## Equus caballus Prenylcysteine oxidase 1 (PCYOX1)

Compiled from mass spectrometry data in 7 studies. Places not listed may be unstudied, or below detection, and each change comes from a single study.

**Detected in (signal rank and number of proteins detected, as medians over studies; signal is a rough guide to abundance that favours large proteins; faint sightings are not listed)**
  myofibroblasts  no. 520 of 3200 (1 study)
  right atrium  no. 1300 of 3900 (2 studies, 990 to 1500)
  deep digital flexor tendon  no. 1300 of 3900 (1 study)
  superficial digital flexor tendon  no. 1600 of 4600 (1 study)
  common digital extensor tendon  no. 1400 of 3800 (1 study)
  left atrium  no. 1500 of 3800 (2 studies, 870 to 2200)
  endometrium  no. 1100 of 2000 (1 study)
  left ventricle  no. 1600 of 3600 (2 studies, 1100 to 2000)
  articular cartilage  no. 1600 of 3000 (1 study)
  right ventricle  no. 2000 of 4600 (1 study)

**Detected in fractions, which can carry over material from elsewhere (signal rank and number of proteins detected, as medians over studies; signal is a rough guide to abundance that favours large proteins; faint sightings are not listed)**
  blood plasma, depleted of abundant proteins  no. 110 of 930 (1 study)